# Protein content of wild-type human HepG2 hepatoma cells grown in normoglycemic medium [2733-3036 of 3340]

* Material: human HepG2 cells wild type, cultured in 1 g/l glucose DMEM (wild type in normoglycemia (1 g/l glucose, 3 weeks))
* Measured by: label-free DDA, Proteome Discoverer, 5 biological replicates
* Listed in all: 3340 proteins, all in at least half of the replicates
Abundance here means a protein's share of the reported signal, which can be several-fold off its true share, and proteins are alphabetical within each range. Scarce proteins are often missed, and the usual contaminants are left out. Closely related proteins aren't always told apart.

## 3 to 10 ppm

| Gene name | Protein id |
| --- | --- |
| ABCB6 | Q9NP58 |
| ABT1 | Q9ULW3 |
| ACTR1B | P42025 |
| ADISSP | Q9GZN8 |
| ADO | Q96SZ5 |
| AGA | P20933 |
| AGPAT1 | Q99943 |
| ALG2 | Q9H553 |
| ALKBH5 | Q6P6C2 |
| AMPD2 | Q01433 |
| AP1M2 | Q9Y6Q5 |
| AP2A1 | O95782 |
| APOO | Q9BUR5 |
| ARHGAP18 | Q8N392 |
| ARHGEF2 | Q92974 |
| ARID1B | Q8NFD5 |
| ARL6IP5 | O75915 |
| ARRB1 | P49407 |
| ARSB | P15848 |
| ASCC2 | Q9H1I8 |
| ASF1A | Q9Y294 |
| ATP7B | P35670 |
| ATRX | P46100 |
| BABAM1 | Q9NWV8 |
| BABAM2 | Q9NXR7 |
| BANF1 | O75531 |
| BCCIP | Q9P287 |
| BCS1L | Q9Y276 |
| BID | P55957 |
| BPNT1 | O95861 |
| BRD2 | P25440 |
| BZW2 | Q9Y6E2 |
| CASP7 | P55210 |
| CCDC22 | O60826 |
| CD276 | Q5ZPR3 |
| CDC23 | Q9UJX2 |
| CDH1 | P12830 |
| CDK5 | Q00535 |
| CDK5RAP3 | Q96JB5 |
| CDK9 | P50750 |
| CDKN2AIPNL | Q96HQ2 |
| CEP131 | Q9UPN4 |
| CHD1L | Q86WJ1 |
| CHMP5 | Q9NZZ3 |
| CLASP1 | Q7Z460 |
| COG2 | Q14746 |
| COG8 | Q96MW5 |
| COMMD2 | Q86X83 |
| COPS4 | Q9BT78 |
| CPSF3 | Q9UKF6 |
| CRNKL1 | Q9BZJ0 |
| CSNK1A1 | P48729 |
| CTDP1 | Q9Y5B0 |
| CTR9 | Q6PD62 |
| CTSC | P53634 |
| CUL1 | Q13616 |
| CUSTOS | Q96C57 |
| CWC27 | Q6UX04 |
| CYFIP2 | Q96F07 |
| DAAM1 | Q9Y4D1 |
| DCBLD1 | Q8N8Z6 |
| DCTPP1 | Q9H773 |
| DDX10 | Q13206 |
| DDX20 | Q9UHI6 |
| DDX55 | Q8NHQ9 |
| DHRS1 | Q96LJ7 |
| DHRS3 | O75911 |
| DHRS7 | Q9Y394 |
| DHRS7B | Q6IAN0 |
| DHX33 | Q9H6R0 |
| DHX37 | Q8IY37 |
| DICER1 | Q9UPY3 |
| DIP2B | Q9P265 |
| DMAC2L | Q99766 |
| DNAJC13 | O75165 |
| DNMT3A | Q9Y6K1 |
| DOCK7 | Q96N67 |
| DPH2 | Q9BQC3 |
| DPP9 | Q86TI2 |
| EIF2AK2 | P19525 |
| EIF3F | O00303 |
| EIF4E2 | O60573 |
| ELOB | Q15370 |
| ENSEMBL:ENSBTAP00000007350 | ENSEMBL:ENSBTAP00000007350 |
| ENSEMBL:ENSBTAP00000037665 | ENSEMBL:ENSBTAP00000037665 |
| EPB41L5 | Q9HCM4 |
| EPS15 | P42566 |
| EPS8 | Q12929 |
| ERLIN1 | O75477 |
| ETFDH | Q16134 |
| EVA1A | Q9H8M9 |
| EXOC4 | Q96A65 |
| FOXK1 | P85037 |
| FOXP1 | Q9H334 |
| FRAS1 | Q86XX4 |
| FRMD8 | Q9BZ67 |
| FXR2 | P51116 |
| GALK2 | Q01415 |
| GEMIN5 | Q8TEQ6 |
| GFM2 | Q969S9 |
| GLT8D1 | Q68CQ7 |
| GON7 | Q9BXV9 |
| GPKOW | Q92917 |
| GPX2 | P18283 |
| GSE1 | Q14687 |
| GYG1 | P46976 |
| HDDC2 | Q7Z4H3 |
| HDDC3 | Q8N4P3 |
| HEBP1 | Q9NRV9 |
| HEXIM1 | O94992 |
| HGS | O14964 |
| HIP1R | O75146 |
| HNF1A | P20823 |
| HOOK1 | Q9UJC3 |
| HPRT1 | P00492 |
| HSP90AA2P | Q14568 |
| HSP90AB2P | Q58FF8 |
| HSPG2 | P98160 |
| IGBP1 | P78318 |
| INTS1 | Q8N201 |
| IRF2BPL | Q9H1B7 |
| ITGB5 | P18084 |
| ITPKA | P23677 |
| JMJD6 | Q6NYC1 |
| KANK1 | Q14678 |
| KLC1 | Q07866 |
| KRR1 | Q13601 |
| LGALS2 | P05162 |
| LIPA | P38571 |
| LLPH | Q9BRT6 |
| LOX | P28300 |
| LRRC40 | Q9H9A6 |
| LYRM7 | Q5U5X0 |
| LZIC | Q8WZA0 |
| MAFF | Q9ULX9 |
| MAN1A2 | O60476 |
| MANEA | Q5SRI9 |
| MAP1B | P46821 |
| MAP2K3 | P46734 |
| MAPK14 | Q16539 |
| MBNL2 | Q5VZF2 |
| MCTS1 | Q9ULC4 |
| MCU | Q8NE86 |
| MDC1 | Q14676 |
| MDP1 | Q86V88 |
| MEAF6 | Q9HAF1 |
| MED1 | Q15648 |
| MED17 | Q9NVC6 |
| METTL3 | Q86U44 |
| MGMT | P16455 |
| MIEN1 | Q9BRT3 |
| MINPP1 | Q9UNW1 |
| MLXIPL | Q9NP71 |
| MRPL30 | Q8TCC3 |
| MRPL34 | Q9BQ48 |
| MRPL9 | Q9BYD2 |
| MRPS21 | P82921 |
| MRS2 | Q9HD23 |
| MTA1 | Q13330 |
| MTARC2 | Q969Z3 |
| MTMR12 | Q9C0I1 |
| MYO15B | Q96JP2 |
| NAA50 | Q9GZZ1 |
| NAGA | P17050 |
| NDUFB3 | O43676 |
| NFAT5 | O94916 |
| NFYC | Q13952 |
| NHSL1 | Q5SYE7 |
| NIBAN2 | Q96TA1 |
| NLRX1 | Q86UT6 |
| NMNAT1 | Q9HAN9 |
| NRBP1 | Q9UHY1 |
| NRSN2 | Q9GZP1 |
| NSA2 | O95478 |
| NT5DC3 | Q86UY8 |
| NUDT16L1 | Q9BRJ7 |
| NUP43 | Q8NFH3 |
| NUP62 | P37198 |
| ODR4 | Q5SWX8 |
| ORC2 | Q13416 |
| PAAF1 | Q9BRP4 |
| PABPC3 | Q9H361 |
| PANK4 | Q9NVE7 |
| PDCD10 | Q9BUL8 |
| PDCD2L | Q9BRP1 |
| PDLIM3 | Q53GG5 |
| PDSS2 | Q86YH6 |
| PGPEP1 | Q9NXJ5 |
| PHF23 | Q9BUL5 |
| PIP4K2C | Q8TBX8 |
| PIR | O00625 |
| PITHD1 | Q9GZP4 |
| PLAA | Q9Y263 |
| POGLUT3 | Q7Z4H8 |
| POGZ | Q7Z3K3 |
| POLR2H | P52434 |
| POLR2I | P36954 |
| POLR3A | O14802 |
| POP7 | O75817 |
| PPCS | Q9HAB8 |
| PPHLN1 | Q8NEY8 |
| PPM1A | P35813 |
| PPOX | P50336 |
| PPP4R2 | Q9NY27 |
| PRCP | P42785 |
| PRKAA1 | Q13131 |
| PRORP | O15091 |
| PRPS1 | P60891 |
| PSMD5 | Q16401 |
| PTP4A1 | Q93096 |
| PUS10 | Q3MIT2 |
| RAB11A | P62491 |
| RAB13 | P51153 |
| RAB21 | Q9UL25 |
| RAB35 | Q15286 |
| RAB9A | P51151 |
| RABEPK | Q7Z6M1 |
| RBMXL1 | Q96E39 |
| RFC3 | P40938 |
| RGN | Q15493 |
| RNF213 | Q63HN8 |
| RPA3 | P35244 |
| RPL34 | P49207 |
| RPL7L1 | Q6DKI1 |
| RPS4Y1 | P22090 |
| RRP1B | Q14684 |
| RTRAF | Q9Y224 |
| RUFY1 | Q96T51 |
| SAMM50 | Q9Y512 |
| SAR1A | Q9NR31 |
| SCYL1 | Q96KG9 |
| SDCBP | O00560 |
| SEPTIN6 | Q14141 |
| SF3B5 | Q9BWJ5 |
| SGPL1 | O95470 |
| SHOC2 | Q9UQ13 |
| SIGMAR1 | Q99720 |
| SKP1 | P63208 |
| SLC12A4 | Q9UP95 |
| SLC25A12 | O75746 |
| SLC25A15 | Q9Y619 |
| SLC25A24 | Q6NUK1 |
| SLC26A6 | Q9BXS9 |
| SLC27A2 | O14975 |
| SLC38A10 | Q9HBR0 |
| SLC4A1AP | Q9BWU0 |
| SLU7 | O95391 |
| SMAD5 | Q99717 |
| SMARCA5 | O60264 |
| SMC4 | Q9NTJ3 |
| SMG1 | Q96Q15 |
| SMPD4 | Q9NXE4 |
| SNAP29 | O95721 |
| SNX30 | Q5VWJ9 |
| SORT1 | Q99523 |
| SOX9 | P48436 |
| SPG21 | Q9NZD8 |
| SPRYD4 | Q8WW59 |
| SPTBN4 | Q9H254 |
| STRN4 | Q9NRL3 |
| STX16 | O14662 |
| STX4 | Q12846 |
| STX6 | O43752 |
| SUGP1 | Q8IWZ8 |
| SYF2 | O95926 |
| SYNE1 | Q8NF91 |
| TAX1BP3 | O14907 |
| TBC1D4 | O60343 |
| TBCD | Q9BTW9 |
| TBCE | Q15813 |
| TBRG4 | Q969Z0 |
| TEX10 | Q9NXF1 |
| THOC5 | Q13769 |
| THOP1 | P52888 |
| TIMM17B | O60830 |
| TMEM201 | Q5SNT2 |
| TMEM205 | Q6UW68 |
| TMF1 | P82094 |
| TNS2 | Q63HR2 |
| TOR1AIP2 | Q8NFQ8 |
| TP53I3 | Q53FA7 |
| TPRG1L | Q5T0D9 |
| TRMT11 | Q7Z4G4 |
| TRMT1L | Q7Z2T5 |
| TRMT6 | Q9UJA5 |
| UBAP2 | Q5T6F2 |
| UBL4A | P11441 |
| UCK2 | Q9BZX2 |
| UHRF2 | Q96PU4 |
| USP15 | Q9Y4E8 |
| USP36 | Q9P275 |
| USP8 | P40818 |
| VTI1B | Q9UEU0 |
| WAPL | Q7Z5K2 |
| WARS2 | Q9UGM6 |
| WASL | O00401 |
| WDR91 | A4D1P6 |
| YIF1A | O95070 |
| YIPF4 | Q9BSR8 |
| YRDC | Q86U90 |
| YTHDF3 | Q7Z739 |
| YY1 | P25490 |
| ZC3HAV1L | Q96H79 |
| ZCCHC17 | Q9NP64 |